== HexCer 18:1;O2/23:1 ==

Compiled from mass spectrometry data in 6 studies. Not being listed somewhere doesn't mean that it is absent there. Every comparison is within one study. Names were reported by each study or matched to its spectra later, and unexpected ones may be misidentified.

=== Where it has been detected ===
  superior frontal white matter (Homo sapiens)	1 study
  superior parietal grey matter (Homo sapiens)	1 study
  superior parietal white matter (Homo sapiens)	1 study
  hippocampus (Homo sapiens)	1 study
  MIA PaCa-2 cells (Homo sapiens)	1 study
  liver (Mus musculus)	1 study
  brain (Mus musculus)	1 study
  optic tectum (Xenopus laevis)	1 study

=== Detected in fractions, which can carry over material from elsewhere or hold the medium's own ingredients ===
  SK-MEL-28 cells, extracellular vesicles (Homo sapiens)	1 study